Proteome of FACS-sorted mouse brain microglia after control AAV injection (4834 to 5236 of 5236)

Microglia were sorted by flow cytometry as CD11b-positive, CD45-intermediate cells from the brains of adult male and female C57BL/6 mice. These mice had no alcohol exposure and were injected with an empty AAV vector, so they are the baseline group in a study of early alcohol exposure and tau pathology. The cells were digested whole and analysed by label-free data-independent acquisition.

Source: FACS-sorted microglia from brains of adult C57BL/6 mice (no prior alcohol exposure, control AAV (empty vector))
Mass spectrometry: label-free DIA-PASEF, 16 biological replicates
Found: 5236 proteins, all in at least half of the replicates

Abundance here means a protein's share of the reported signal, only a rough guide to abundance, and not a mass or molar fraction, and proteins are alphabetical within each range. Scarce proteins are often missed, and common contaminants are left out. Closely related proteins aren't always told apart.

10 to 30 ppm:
symbol	accession	name
Actr8	Q8R2S9	Actin-related protein 8
Arhgap18	Q8K0Q5	Rho GTPase-activating protein 18
Atp2c1	Q80XR2	Calcium-transporting ATPase type 2C member 1
Cap2	Q9CYT6	Adenylyl cyclase-associated protein 2
Cars2	Q8BYM8	Probable cysteine--tRNA ligase, mitochondrial
Cwc22	Q8C5N3	Pre-mRNA-splicing factor CWC22 homolog
Dennd1c	Q8CFK6	DENN domain-containing protein 1C
Derl1	Q99J56	Derlin-1
Eef1akmt2	Q9D853	EEF1A lysine methyltransferase 2
Fam151b	D3YUE4	Protein FAM151B
Hivep3	A2A884	Transcription factor HIVEP3
Isg20	Q9JL16	Interferon-stimulated gene 20 kDa protein
Itpkb	B2RXC2	Kinase
Kat5	Q8CHK4	Histone acetyltransferase KAT5
Meak7	Q8K0P3	MTOR-associated protein MEAK7
Med13	Q5SWW4	Mediator of RNA polymerase II transcription subunit 13
Mid1ip1	Q9CQ20	Mid1-interacting protein 1
Npm3	Q9CPP0	Nucleoplasmin-3
Pid1	Q3UBG2	PTB-containing, cubilin and LRP1-interacting protein
Pold3	Q9EQ28	DNA polymerase delta subunit 3
Ptgds	O09114	Prostaglandin-H2 D-isomerase
Rfc1	P35601	Replication factor C subunit 1
Selenos	Q9BCZ4	Selenoprotein S
Spice1	Q8C804	Spindle and centriole-associated protein 1
Tomm5	B1AXP6	Mitochondrial import receptor subunit TOM5 homolog
Tsen34	Q8BMZ5	tRNA-splicing endonuclease subunit Sen34
Ttc7a	Q8BGB2	Tetratricopeptide repeat protein 7A
Utp3	Q9JI13	Something about silencing protein 10

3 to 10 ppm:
gene	accession	protein_name
2310022A10Rik	A0A087WRI8	Uncharacterized protein C19orf47 homolog
Aacs	Q9D2R0	Acetoacetyl-CoA synthetase
Abca2	P41234	ATP-binding cassette sub-family A member 2
Abcb8	Q9CXJ4	Mitochondrial potassium channel ATP-binding subunit
Abitram	Q80ZQ9	Protein Abitram
Abl2	Q4JIM5	Tyrosine-protein kinase ABL2
Ablim1	Q8K4G5	Actin-binding LIM protein 1
Acaca	Q5SWU9	Acetyl-CoA carboxylase 1
Actg2	P63268	Actin, gamma-enteric smooth muscle
Adam22	Q9R1V6	Disintegrin and metalloproteinase domain-containing protein 22
Adarb1	Q91ZS8	Double-stranded RNA-specific editase 1
Adck1	Q9D0L4	AarF domain-containing protein kinase 1
Adhfe1	Q8R0N6	Hydroxyacid-oxoacid transhydrogenase, mitochondrial
Agpat5	Q9D1E8	1-acyl-sn-glycerol-3-phosphate acyltransferase epsilon
Akt2	Q60823	RAC-beta serine/threonine-protein kinase
Alg11	Q3TZM9	GDP-Man:Man(3)GlcNAc(2)-PP-Dol alpha-1,2-mannosyltransferase
Alpl	P09242	Alkaline phosphatase, tissue-nonspecific isozyme
Alyref2	G3X9I4	Aly/REF export factor 2
Anapc10	Q8K2H6	Anaphase-promoting complex subunit 10
Ankrd11	E9Q4F7	Ankyrin repeat domain-containing protein 11
Ankrd17	Q99NH0	Ankyrin repeat domain-containing protein 17
Ankzf1	Q80UU1	tRNA endonuclease ANKZF1
Ap1g2	O88512	AP-1 complex subunit gamma-like 2
Ap5z1	Q3U829	AP-5 complex subunit zeta-1
Arfgef2	A2A5R2	Brefeldin A-inhibited guanine nucleotide-exchange protein 2
Arfrp1	Q8BXL7	ADP-ribosylation factor-related protein 1
Arhgap31	A6X8Z5	Rho GTPase-activating protein 31
Arhgef12	Q8R4H2	Rho guanine nucleotide exchange factor 12
Armh3	Q6PD19	Armadillo-like helical domain-containing protein 3
Asxl2	Q8BZ32	Putative Polycomb group protein ASXL2
Atp2a3	Q64518	Sarcoplasmic/endoplasmic reticulum calcium ATPase 3
B3galnt1	Q920V1	UDP-GalNAc:beta-1,3-N-acetylgalactosaminyltransferase 1
B4gat1	Q8BWP8	Beta-1,4-glucuronyltransferase 1
Bank1	Q80VH0	B-cell scaffold protein with ankyrin repeats
Bcam	Q9R069	Basal cell adhesion molecule
Birc6	O88738	Dual E2 ubiquitin-conjugating enzyme/E3 ubiquitin-protein ligase BIRC6
Bnip3	O55003	BCL2/adenovirus E1B 19 kDa protein-interacting protein 3
Btd	Q8CIF4	Biotinidase
C1qtnf4	Q8R066	Complement C1q tumor necrosis factor-related protein 4
C2cd2l	Q80X80	Phospholipid transfer protein C2CD2L
Cadm3	Q99N28	Cell adhesion molecule 3
Cadm4	Q8R464	Cell adhesion molecule 4
Camkk2	Q8C078	Calcium/calmodulin-dependent protein kinase kinase 2
Camsap1	A2AHC3	Calmodulin-regulated spectrin-associated protein 1
Card6	E9PWH2	Caspase recruitment domain family, member 6
Cav1	P49817	Caveolin-1
Cbfa2t3	O54972	Protein CBFA2T3
Ccdc137	Q8R0K4	Coiled-coil domain-containing protein 137
Ccdc186	Q8C9S4	Coiled-coil domain-containing protein 186
Ccdc97	Q9DBT3	Coiled-coil domain-containing protein 97
Ccnt1	Q9QWV9	Cyclin-T1
Cd14	P10810	Monocyte differentiation antigen CD14
Cdc37l1	Q9CZP7	Hsp90 co-chaperone Cdc37-like 1
Cdh13	Q9WTR5	Cadherin-13
Cdk12	Q14AX6	Cyclin-dependent kinase 12
Cebpz	P53569	CCAAT/enhancer-binding protein zeta
Cep128	Q8BI22	Centrosomal protein of 128 kDa
Cep152	A2AUM9	Centrosomal protein of 152 kDa
Cfap36	Q8C6E0	Cilia- and flagella-associated protein 36
Clcn7	O70496	H(+)/Cl(-) exchange transporter 7
Clk3	O35492	Dual specificity protein kinase CLK3
Coil	Q5SU73	Coilin
Cox20	Q9D7J4	Cytochrome c oxidase assembly protein COX20, mitochondrial
Cox4i2	Q91W29	Cytochrome c oxidase subunit 4 isoform 2, mitochondrial
Cpeb2	Q812E0	Cytoplasmic polyadenylation element-binding protein 2
Ctnnb1	Q02248	Catenin beta-1
Cttn	Q60598	Src substrate cortactin
Cyp2d22	Q9JKY7	Cytochrome P450
Cyria	Q8BHZ0	CYFIP-related Rac1 interactor A
Dcp1b	Q3U564	mRNA-decapping enzyme 1B
Dcun1d2	Q8BZJ7	DCN1-like protein 2
Desi1	Q9CQT7	Desumoylating isopeptidase 1
Dhodh	O35435	Dihydroorotate dehydrogenase (quinone), mitochondrial
Dhx16	G3X8X0	Pre-mRNA-splicing factor ATP-dependent RNA helicase DHX16
Disc1	Q811T9	Disrupted in schizophrenia 1 homolog
Dnajc16	Q80TN4	DnaJ homolog subfamily C member 16
Dph7	Q9CYU6	Diphthine methyltransferase
Dusp23	Q6NT99	Dual specificity protein phosphatase 23
Dxo	O70348	Decapping and exoribonuclease protein
Eif2b2	Q99LD9	Translation initiation factor eIF2B subunit beta
Eif2d	Q61211	Eukaryotic translation initiation factor 2D
Elavl3	Q60900	ELAV-like protein 3
Enpep	P16406	Glutamyl aminopeptidase
Entpd2	O55026	Ectonucleoside triphosphate diphosphohydrolase 2
Ephx2	P34914	Bifunctional epoxide hydrolase 2
Ercc5	P35689	DNA excision repair protein ERCC-5
Ergic2	Q9CR89	Endoplasmic reticulum-Golgi intermediate compartment protein 2
Ermn	Q5EBJ4	Ermin
Esrra	O08580	Steroid hormone receptor ERR1
Ess2	O70279	Splicing factor ESS-2 homolog
Etfrf1	Q91V16	Electron transfer flavoprotein regulatory factor 1
Ets1	P27577	Protein C-ets-1
Fam118b	Q8C569	Protein FAM118B
Fam210a	Q8BGY7	Protein FAM210A
Fbxl15	Q91W61	F-box/LRR-repeat protein 15
Fbxo7	Q3U7U3	F-box only protein 7
Fer	P70451	Tyrosine-protein kinase Fer
Fermt2	Q8CIB5	Fermitin family homolog 2
Ferry3	Q91YN0	FERRY endosomal RAB5 effector complex subunit 3
Fig4	Q91WF7	Polyphosphoinositide phosphatase
Fntb	Q8K2I1	Protein farnesyltransferase subunit beta
Fos	P01101	Protein c-Fos
Foxj2	Q9ES18	Forkhead box protein J2
Foxn3	Q499D0	Forkhead box protein N3
Foxp1	P58462	Forkhead box protein P1
Fuca2	Q99KR8	Plasma alpha-L-fucosidase
Gabarap	Q9DCD6	Gamma-aminobutyric acid receptor-associated protein
Gale	Q8R059	UDP-glucose 4-epimerase
Ggcx	Q9QYC7	Vitamin K-dependent gamma-carboxylase
Gigyf1	Q99MR1	GRB10-interacting GYF protein 1
Gldc	Q91W43	Glycine dehydrogenase (decarboxylating), mitochondrial
Gng7	Q61016	Guanine nucleotide-binding protein G(I)/G(S)/G(O) subunit gamma-7
Gnptg	Q6S5C2	N-acetylglucosamine-1-phosphotransferase subunit gamma
Golga1	Q9CW79	Golgin subfamily A member 1
Golm2	Q6P2L7	Protein GOLM2
Gorasp1	Q91X51	Golgi reassembly-stacking protein 1
Gria2	P23819	Glutamate receptor 2
Gse1	Q3U3C9	Genetic suppressor element 1
Gstt1	Q64471	Glutathione S-transferase theta-1
Gstt3	Q99L20	Glutathione S-transferase theta-3
Gxylt1	Q3UHH8	Glucoside xylosyltransferase 1
Gys1	Q9Z1E4	Glycogen [starch] synthase, muscle
H2-T23	P06339	H-2 class I histocompatibility antigen, D-37 alpha chain
Haus1	Q8BHX1	HAUS augmin-like complex subunit 1
Haus2	Q9CQS9	HAUS augmin-like complex subunit 2
Haus5	Q9D786	HAUS augmin-like complex subunit 5
Haus6	Q6NV99	HAUS augmin-like complex, subunit 6
Hdac6	Q9Z2V5	Protein deacetylase HDAC6
Hemk2	Q6SKR2	Methyltransferase HEMK2
Herpud2	Q9JJC9	Homocysteine-responsive endoplasmic reticulum-resident ubiquitin-like domain member 2 protein
Hmgb3	O54879	High mobility group protein B3
Hmgcs2	P54869	Hydroxymethylglutaryl-CoA synthase, mitochondrial
Hps4	Q99KG7	BLOC-3 complex member HPS4
Htt	P42859	Huntingtin
Ice1	E9Q286	Little elongation complex subunit 1
Ino80	Q6ZPV2	Chromatin-remodeling ATPase INO80
Ipo11	Q8K2V6	Importin-11
Irak2	Q8CFA1	Interleukin-1 receptor-associated kinase-like 2
Ireb2	Q811J3	Iron-responsive element-binding protein 2
Irgq	Q8VIM9	Immunity-related GTPase family Q protein
Isg20l2	Q3U1G5	Interferon-stimulated 20 kDa exonuclease-like 2
Itgax	Q9QXH4	Integrin alpha-X
Jmjd7	P0C872	Bifunctional peptidase and (3S)-lysyl hydroxylase Jmjd7
Jmy	Q9QXM1	Junction-mediating and -regulatory protein
Kat2b	Q9JHD1	Histone acetyltransferase KAT2B
Kat6a	Q8BZ21	Histone acetyltransferase KAT6A
Kcnj10	Q9JM63	ATP-sensitive inward rectifier potassium channel 10
Kif3a	P28741	Kinesin-like protein KIF3A
Kifap3	P70188	Kinesin-associated protein 3
Kmt2b	O08550	Histone-lysine N-methyltransferase 2B
Kmt2e	Q3UG20	Inactive histone-lysine N-methyltransferase 2E
Kpna2	P52293	Importin subunit alpha-1
Krr1	Q8BGA5	KRR1 small subunit processome component homolog
Kxd1	Q80XH1	KxDL motif-containing protein 1
Lama1	P19137	Laminin subunit alpha-1
Lama5	Q61001	Laminin subunit alpha-5
Lamb1	P02469	Laminin subunit beta-1
Lhpp	Q9D7I5	Phospholysine phosphohistidine inorganic pyrophosphate phosphatase
Lmbrd2	Q8C561	G-protein coupled receptor-associated protein LMBRD2
Lrch3	Q8BVU0	DISP complex protein LRCH3
LRWD1	Q8BUI3	Leucine-rich repeat and WD repeat-containing protein 1
Lyar	Q08288	Cell growth-regulating nucleolar protein
Madd	Q80U28	MAP kinase-activating death domain protein
Mak16	Q8BGS0	Protein MAK16 homolog
Maml2	F6U238	Mastermind like transcriptional coactivator 2
Map3k20	Q9ESL4	Mitogen-activated protein kinase kinase kinase 20
Map3k7	Q62073	Mitogen-activated protein kinase kinase kinase 7
Map4k3	Q99JP0	Mitogen-activated protein kinase kinase kinase kinase 3
Map4k5	Q8BPM2	Mitogen-activated protein kinase kinase kinase kinase 5
Mapkapk3	Q3UMW7	MAP kinase-activated protein kinase 3
Marchf5	Q3KNM2	E3 ubiquitin-protein ligase MARCHF5
Mcm4	P49717	DNA replication licensing factor MCM4
Mcm5	P49718	DNA replication licensing factor MCM5
Mcrs1	Q99L90	Microspherule protein 1
Med29	Q9DB91	Mediator of RNA polymerase II transcription subunit 29
Med9	Q8VCS6	Mediator of RNA polymerase II transcription subunit 9
Mettl16	Q9CQG2	RNA N(6)-adenosine-methyltransferase METTL16
Mib2	Q8R516	E3 ubiquitin-protein ligase MIB2
Mif4gd	Q3UBZ5	MIF4G domain-containing protein
Mindy3	Q9CV28	Ubiquitin carboxyl-terminal hydrolase MINDY-3
Mitf	Q08874	Microphthalmia-associated transcription factor
Mkrn2	Q9ERV1	E3 ubiquitin-protein ligase makorin-2
Mpg	Q04841	DNA-3-methyladenine glycosylase
Mrpl23	O35972	Large ribosomal subunit protein uL23m
Mrpl4	Q9DCU6	Large ribosomal subunit protein uL4m
Mrpl57	Q9CQF8	Large ribosomal subunit protein mL63
Mrps10	Q80ZK0	Small ribosomal subunit protein uS10m
Mrps15	Q9DC71	Small ribosomal subunit protein uS15m
Mrps34	Q9JIK9	Small ribosomal subunit protein mS34
Mrps35	Q8BJZ4	Small ribosomal subunit protein mS35
Msl3	Q9WVG9	MSL complex subunit 3
Mtfp1	Q9CRB8	Mitochondrial fission process protein 1
Mtif2	Q91YJ5	Translation initiation factor IF-2, mitochondrial
Mtm1	Q9Z2C5	Myotubularin
Mtmr1	Q9Z2C4	Phosphatidylinositol-3-phosphate phosphatase MTMR1
Mtmr2	Q9Z2D1	Phosphatidylinositol-3,5-bisphosphate 3-phosphatase MTMR2
Mtrfr	Q80VP5	Mitochondrial translation release factor in rescue
Mvb12b	Q6KAU4	Multivesicular body subunit 12B
Mvk	Q9R008	Mevalonate kinase
Naa25	Q8BWZ3	N-alpha-acetyltransferase 25, NatB auxiliary subunit
Nadk	P58058	NAD kinase
Nat9	Q3UG98	Alpha/beta-tubulin-N-acetyltransferase 9
Nccrp1	G3X9C2	F-box only protein 50
Ncoa1	P70365	Nuclear receptor coactivator 1
Nebl	Q9DC07	LIM zinc-binding domain-containing Nebulette
Nedd4	P46935	E3 ubiquitin-protein ligase NEDD4
Nemp2	Q8CB65	Nuclear envelope integral membrane protein 2
Nf2	P46662	Merlin
Nfam1	Q8R4V1	NFAT activation molecule 1
Nfix	P70257	Nuclear factor 1 X-type
Nle1	Q8VEJ4	Notchless protein homolog 1
Nme7	Q9QXL8	Nucleoside diphosphate kinase homolog 7
Nmnat3	Q99JR6	Nicotinamide/nicotinic acid mononucleotide adenylyltransferase 3
Nop9	Q8BMC4	Nucleolar protein 9
Nsdhl	Q9R1J0	Sterol-4-alpha-carboxylate 3-dehydrogenase, decarboxylating
Nthl1	O35980	Endonuclease III-like protein 1
Nudcd1	Q6PIP5	NudC domain-containing protein 1
Nudt4	Q8R2U6	Diphosphoinositol polyphosphate phosphohydrolase 2
Oas1a	P11928	2'-5'-oligoadenylate synthase 1A
Ogg1	O08760	N-glycosylase/DNA lyase
Opalin	Q7M750	Opalin
Ormdl3	Q9CPZ6	ORM1-like protein 3
P10404	P10404	MLV-related proviral Env polyprotein
Parvb	Q9ES46	Beta-parvin
Patl1	Q3TC46	Protein PAT1 homolog 1
Pcid2	Q8BFV2	PCI domain-containing protein 2
Pdzd11	Q9CZG9	PDZ domain-containing protein 11
Pdzd8	B9EJ80	PDZ domain-containing protein 8
Pelo	Q80X73	Protein pelota homolog
Pet100	P0DJE0	Protein PET100 homolog, mitochondrial
Pex5l	Q8C437	PEX5-related protein
Pgs1	Q8BHF7	CDP-diacylglycerol--glycerol-3-phosphate 3-phosphatidyltransferase, mitochondrial
Phip	Q8VDD9	PH-interacting protein
Phkg2	Q9DB30	Phosphorylase b kinase gamma catalytic chain, liver/testis isoform
Phyh	O35386	Phytanoyl-CoA dioxygenase, peroxisomal
Phyhip	Q8K0S0	Phytanoyl-CoA hydroxylase-interacting protein
Pi4kb	Q8BKC8	Phosphatidylinositol 4-kinase beta
Pik3r6	Q3U6Q4	Phosphoinositide 3-kinase regulatory subunit 6
Pitpnm1	O35954	Membrane-associated phosphatidylinositol transfer protein 1
Pkig	O70139	cAMP-dependent protein kinase inhibitor gamma
Plbd1	Q8VCI0	Phospholipase B-like 1
Pnpla8	Q8K1N1	Calcium-independent phospholipase A2-gamma
Pold4	Q9CWP8	DNA polymerase delta subunit 4
Polr3a	B2RXC6	DNA-directed RNA polymerase subunit
Ppcdc	Q8BZB2	Phosphopantothenoylcysteine decarboxylase
Ppip5k2	Q6ZQB6	Inositol hexakisphosphate and diphosphoinositol-pentakisphosphate kinase 2
Ppm1d	Q9QZ67	Protein phosphatase 1D
Ppm1m	Q8BU27	Protein phosphatase 1M
Ppp1r14b	Q62084	Protein phosphatase 1 regulatory subunit 14B
Ppp4r3b	Q922R5	Serine/threonine-protein phosphatase 4 regulatory subunit 3B
Prmt5	Q8CIG8	Protein arginine N-methyltransferase 5
Prss34	Q80UR4	Mast cell protease-11
Psd4	Q8BLR5	PH and SEC7 domain-containing protein 4
Ptprd	Q64487	Receptor-type tyrosine-protein phosphatase delta
Pvalb	P32848	Parvalbumin alpha
Q5EBG8	Q5EBG8	Uncharacterized protein C1orf50 homolog
Q9D9H8	Q9D9H8	Mitochondrial protein C2orf69 homolog
Qsox2	Q3TMX7	Sulfhydryl oxidase 2
Rab28	Q99KL7	Ras-related protein Rab-28
Ralbp1	Q62172	RalA-binding protein 1
Rap2b	P61226	Ras-related protein Rap-2b
Rbfox2/Rbfox1	Q8BP71	RNA binding protein fox-1 homolog 2
Rbks	Q8R1Q9	Ribokinase
Rcbtb2	Q99LJ7	RCC1 and BTB domain-containing protein 2
Rcl1	Q9JJT0	RNA 3'-terminal phosphate cyclase-like protein
Rdh13	Q8CEE7	Retinol dehydrogenase 13
Relch	Q148V7	RAB11-binding protein RELCH
Retreg1	Q8VE91	Reticulophagy regulator 1
Ripk3	Q9QZL0	Receptor-interacting serine/threonine-protein kinase 3
Rnasel	Q05921	2-5A-dependent ribonuclease
Rnf216	P58283	E3 ubiquitin-protein ligase RNF216
Rpl22l1	Q9D7S7	Ribosomal protein eL22-like 1
Rpl7l1	Q9D8M4	Large ribosomal subunit protein uL30-like 1
Rrp12	Q6P5B0	RRP12-like protein
Rrp8	Q9DB85	Ribosomal RNA-processing protein 8
Rufy2	Q8R4C2	RUN and FYVE domain-containing protein 2
S100a1	P56565	Protein S100-A1
S100a11	P50543	Protein S100-A11
S100a16	Q9D708	Protein S100-A16
Scoc	Q78YZ6	Short coiled-coil protein
Sdr39u1	Q5M8N4	Epimerase family protein SDR39U1
Selenok	Q9JLJ1	Selenoprotein K
Selenom	Q8VHC3	Selenoprotein M
Senp6	Q6P7W0	Sentrin-specific protease 6
Skic3	F8VPK0	Superkiller complex protein 3
Slc17a5	Q8BN82	Sialin
Slc23a2	Q9EPR4	Solute carrier family 23 member 2
Slc30a1	Q60738	Proton-coupled zinc antiporter SLC30A1
Slc9a1	Q61165	Sodium/hydrogen exchanger 1
Slc9a6	A1L3P4	Sodium/hydrogen exchanger 6
Smc2	Q8CG48	Structural maintenance of chromosomes protein 2
Smcr8	Q3UMB5	Guanine nucleotide exchange protein SMCR8
Smg1	Q8BKX6	Serine/threonine-protein kinase SMG1
Snap47	Q8R570	Synaptosomal-associated protein 47
Sncg	Q9Z0F7	Gamma-synuclein
Snx13	Q6PHS6	Sorting nexin-13
Soat1	Q61263	Sterol O-acyltransferase 1
Sphk2	Q9JIA7	Sphingosine kinase 2
Spint1	Q9R097	Kunitz-type protease inhibitor 1
St3gal2	Q11204	CMP-N-acetylneuraminate-beta-galactosamide-alpha-2,3-sialyltransferase 2
St6galnac4	Q9R2B6	Alpha-N-acetyl-neuraminyl-2,3-beta-galactosyl-1,3-N-acetyl-galactosaminide alpha-2,6-sialyltransferase
Stat2	Q9WVL2	Signal transducer and activator of transcription 2
Stk11ip	Q3TAA7	Serine/threonine-protein kinase 11-interacting protein
Stk16	O88697	Serine/threonine-protein kinase 16
Sv2b	Q8BG39	Synaptic vesicle glycoprotein 2B
Tada2b	D3YW26	Transcriptional adaptor 2B
Taf3	Q5HZG4	Transcription initiation factor TFIID subunit 3
Taf5l	Q91WQ5	TAF5-like RNA polymerase II p300/CBP-associated factor-associated factor 65 kDa subunit 5L
Tbc1d2b	Q3U0J8	TBC1 domain family member 2B
Tbce	Q8CIV8	Tubulin-specific chaperone E
Tbpl1	P62340	TATA box-binding protein-like 1
Tceanc2	Q8R2M0	Transcription elongation factor A N-terminal and central domain-containing protein 2
Tdp1	Q8BJ37	Tyrosyl-DNA phosphodiesterase 1
Tgfbrap1	Q3UR70	Transforming growth factor-beta receptor-associated protein 1
Tgif1	P70284	Homeobox protein TGIF1
Tm9sf1	Q9DBU0	Transmembrane 9 superfamily member 1
Tmem106a	Q8VC04	Transmembrane protein 106A
Tmem168	Q91VX9	Transmembrane protein 168
Tmem175	Q9CXY1	Endosomal/lysosomal proton channel TMEM175
Tmod1	P49813	Tropomodulin-1
Tmod2	Q9JKK7	Tropomodulin-2
Tnfaip3	Q60769	Tumor necrosis factor alpha-induced protein 3
Tnpo2	Q99LG2	Transportin-2
Tram1	Q91V04	Translocating chain-associated membrane protein 1
Trim32	Q8CH72	E3 ubiquitin-protein ligase TRIM32
Trim35	Q8C006	E3 ubiquitin-protein ligase TRIM35
Trip4	Q9QXN3	Activating signal cointegrator 1
Tsc2	Q61037	Tuberin
Tsc22d1	P62500	TSC22 domain family protein 1
Ttc9c	Q810A3	Tetratricopeptide repeat protein 9C
Ubac1	Q8VDI7	Ubiquitin-associated domain-containing protein 1
Ube2f	Q9CY34	NEDD8-conjugating enzyme UBE2F
Ube2j2	Q6P073	Ubiquitin-conjugating enzyme E2 J2
Ubr2	Q6WKZ8	E3 ubiquitin-protein ligase UBR2
Ubr7	Q8BU04	Putative E3 ubiquitin-protein ligase UBR7
Ugdh	O70475	UDP-glucose 6-dehydrogenase
Upf2	A2AT37	Regulator of nonsense transcripts 2
Urm1	Q9D2P4	Ubiquitin-related modifier 1
Uros	P51163	Uroporphyrinogen-III synthase
Usp11	Q99K46	Ubiquitin carboxyl-terminal hydrolase 11
Utp20	Q5XG71	Small subunit processome component 20 homolog
Uvssa	Q9D479	UV-stimulated scaffold protein A
Vat1l	Q80TB8	Synaptic vesicle membrane protein VAT-1 homolog-like
Vgf	Q0VGU4	Neurosecretory protein VGF
Vhl	P40338	von Hippel-Lindau disease tumor suppressor
Vps37c	Q8R105	Vacuolar protein sorting-associated protein 37C
Vps50	Q8CI71	Syndetin
Wdfy3	Q6VNB8	WD repeat and FYVE domain-containing protein 3
Wdr46	Q9Z0H1	WD repeat-containing protein 46
Wdr47	Q8CGF6	WD repeat-containing protein 47
Xxylt1	Q3U4G3	Xyloside xylosyltransferase 1
Yeats2	Q3TUF7	YEATS domain-containing protein 2
Yipf6	Q8BR70	Protein YIPF6
Zbp1	Q9QY24	Z-DNA-binding protein 1
Zfc3h1	B2RT41	Zinc finger, C3H1-type containing
Zfp217	Q3U0X6	Zinc finger protein 217
Zfyve1	Q810J8	Zinc finger FYVE domain-containing protein 1
Zmym5	Q3U2E2	Zinc finger MYM-type protein 5
Znf146	Q8BQN6	Zinc finger protein OZF
Znf260	Q62513	Zinc finger protein 260
Znf280c	Q6P3Y5	Zinc finger protein 280C
Znf451	Q8C0P7	E3 SUMO-protein ligase ZNF451
Znf609	Q8BZ47	Zinc finger protein 609
Znf746	Q3U133	Zinc finger protein 746
Zw10	O54692	Centromere/kinetochore protein zw10 homolog

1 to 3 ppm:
gene_or_accession	accession	name
Dyrk1a	Q61214	Dual specificity tyrosine-phosphorylation-regulated kinase 1A
Eif1ad	Q3THJ3	Probable RNA-binding protein EIF1AD
Elp4	Q9ER73	Elongator complex protein 4
Fchsd1	Q6PFY1	F-BAR and double SH3 domains protein 1
Igkc	P01837	Immunoglobulin kappa constant
Pcgf1	Q8R023	Polycomb group RING finger protein 1
Q9CWB7	Q9CWB7	Glutaredoxin-like protein C5orf63 homolog
Rpp38	Q80UU2	Ribonuclease P protein subunit p38
Sdf2	Q9DCT5	Stromal cell-derived factor 2
Slc4a7	Q8BTY2	Sodium bicarbonate cotransporter 3